Danio rerio cfdp1 (Craniofacial development protein 1)

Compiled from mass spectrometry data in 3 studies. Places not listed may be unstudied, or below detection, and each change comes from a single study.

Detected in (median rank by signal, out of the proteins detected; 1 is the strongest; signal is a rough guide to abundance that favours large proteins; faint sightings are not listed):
- liver [rank 3400 of 5200 (1 study)]
- larval trunk [rank 3600 of 5700 (1 study)]
- PAC2 cells [rank 4400 of 6400 (1 study)]